## Arabidopsis thaliana FPA Flowering time control protein FPA [Q8LPQ9]

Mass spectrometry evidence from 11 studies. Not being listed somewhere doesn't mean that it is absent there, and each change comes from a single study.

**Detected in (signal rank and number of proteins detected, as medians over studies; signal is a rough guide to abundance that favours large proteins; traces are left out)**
- leaf: no. 1500 of 4300 (1 study)
- seedling: no. 3100 of 6300 (3 studies, 3000 to 4400)
- root: no. 4600 of 7800 (2 studies, 4100 to 5100)
- seed: no. 5100 of 7800 (1 study)
- whole plant: no. 6700 of 10000 (1 study)

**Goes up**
- 150 mM NaCl for 2 days vs untreated, in Col-0, in seedlings of Arabidopsis thaliana Col-0: quantified only in Col-0 salt (n=3)

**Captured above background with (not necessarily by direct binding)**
- GBPL3-TurboID-3HA pull-down vs wild-type control pull-down, in streptavidin pull-downs from biotin-treated 7-day-old Arabidopsis thaliana seedlings: quantified only in GBPL3 bait (n=2)
- ACINUSΔRSB-TurboID vs TurboID-YFP control, in streptavidin pull-downs from 10-day-old Arabidopsis thaliana seedlings: quantified only in ACINUS ΔRSB-TurboID (n=3)